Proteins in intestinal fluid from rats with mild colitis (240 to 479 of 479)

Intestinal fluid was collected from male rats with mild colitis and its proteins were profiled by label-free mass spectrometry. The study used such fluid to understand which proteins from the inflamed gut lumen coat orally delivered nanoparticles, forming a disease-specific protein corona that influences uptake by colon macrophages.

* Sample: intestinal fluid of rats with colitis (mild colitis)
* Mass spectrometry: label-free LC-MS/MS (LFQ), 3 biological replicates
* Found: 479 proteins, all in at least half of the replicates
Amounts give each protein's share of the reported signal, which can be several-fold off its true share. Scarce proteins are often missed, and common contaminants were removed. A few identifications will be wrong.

symbol,abundance (ppm)
Nhlrc3,420
LOC100365438,420
Anxa4,420
Man1a1,420
Gucy2c,420
Psmb10,410
Prkca,410
Cmbl,400
Gba1,400
Slc3a2,400
Ptgr2,400
Vnn1,400
Ceacam20,390
P4hb,390
Siae,380
Cubn,380
Caprin1,380
Gusb,370
Man2b1,370
ENSRNOG00000066971,360
Prkcsh,360
AABR07065781.1,360
RT1-Db1,360
Nptn,350
Grn,350
Txnrd2,350
Ncstn,340
A0ABK0LF31,340
Hyi,340
A0ABK0M5Q7,340
P20762,330
Skic8,330
Hexa,310
Fabp6,310
Mcpt2,310
Muc13,310
Col18a1,300
Dld,300
Galns,300
Tnc,300
Olfm4,300
Thap4,300
Bst1,300
Hagh,290
Iqgap1,290
Itgb1,280
A0ABK0L1F1,280
Serpinb6b,280
Mug1l1,270
Wdr5,270
Serping1,270
Ces2,260
Gda,260
Gstm2,260
1810009J06Rikl,260
Cxadrl1,250
Ttn,250
Azgp1,250
Ctsz,250
Inhca,250
Scarb2,240
Plxnb2,230
A0ABK0LDR5,230
Ca2,230
Prcp,230
Ddt,220
Adam10,220
A0ABK0L356,220
Tmigd1,220
Snrpd1,220
Cd44,220
Zmpste24,220
Ighl9,210
Arsa,210
Gstp1,200
A0ABK0LEF5,200
A0ABK0L8V9,200
Oat,200
Plbd2,190
Ppp2cal1,180
A0ABK0LL63,180
Nagpa,180
Myg1,180
Birc6,170
Car4,170
Canx,170
Ppp5c,170
A0ABK0KX38,170
A0ABK0LJ33,170
Fn1,160
Sgsh,160
Glo1,160
ENSRNOG00000064041,160
LOC134482224,160
Ephx1,150
Serpina3m,150
ENSRNOG00000065690,150
Serpina4,150
A0ABK0LDU0,150
Lamp2,150
Aldh3b1,150
Nqo2,140
Ethe1,140
Plscr1,140
Anxa6,140
Ca3,140
Npepl1,140
Lamc1,140
Rida,140
Muc5ac,130
Pam,130
Slc44a4,130
Adk,130
Actn1,130
Nif3l1,120
Got2,120
Slc39a4,120
Lnpep,110
Arhgdia,110
Igkvl6,110
ENSRNOG00000069193,110
Scgb2b2,110
Ccs,110
Gcsh,110
Tf,100
Acadm,100
Adipoq,100
Aamp,99
Hnrnpul1,97
Prep,97
A0ABK0LKP6,96
Obp2a,96
Rela,95
Itga3,95
Cav1,94
Pithd1,94
RT1-DMb,94
Gdpd1,91
Galm,91
LOC679368,89
Aldh2,87
Aox4,81
Gpld1,79
Npm3,79
A0ABK0LHW2,78
Naglu,74
Entpd8,74
Hspg2,73
Psma7,73
Ctsh,71
Npc1l1,70
Tlr3,68
Fuom,68
Cndp1,67
Acp2,66
Scpep1,66
Cd1d,65
Kng1,64
Ahcy,64
Gpx4,63
Nid1,62
Dao,62
Arsb,61
Spint2,61
A0ABK0L6I8,59
Plg,59
Gm2a,58
Agmat,58
Orm1,57
Ppp1cc,57
Asah1,56
App,56
Pgghg,55
ENSRNOG00000069701,55
Psma2,55
A0ABK0LV61,55
Exog,54
Dhrs11,53
Lamb1,51
Cr1l,51
Frrs1,50
Itgb2,48
Psmb3,48
Nme3,47
Khk,44
Ctsd,44
Itga2,43
Dsp,43
Q06605,42
Enpp5,41
Rnh1,41
Gstm7,38
Psma1,38
Ap2b1,37
C5,35
Flna,35
Grhpr,35
A0ABK0M195,35
A0ABK0LT03,34
Ddb1,34
Slc25a5,34
Enpp4,33
Ptgr1,32
Gpx1,29
ENSRNOG00000069828,29
Mcpt8,27
Bcat2,27
Lama5,26
Mst1r,26
Tkt,26
Pld4,26
Nmt1,24
Cryl1,23
Rps24l2,22
Ctnna1,21
Mttp,20
Jup,20
Casp3,20
Alcam,20
Psma5,19
Lrg1,18
Rab1a,17
Pwp1,16
Chdh,15
Plrg1,15
ENSRNOG00000066590,15
Erbb2,14
Gaa,14
ENSRNOG00000063788,11
A2m,11
Psma6,11
Cp,9
Acadl,8.5
Clic5,8
Acad9,7
Thop1,5.5
Ttc38,5.4
Mfge8,3.7
Snrpd2,3.4
Apex1,3.4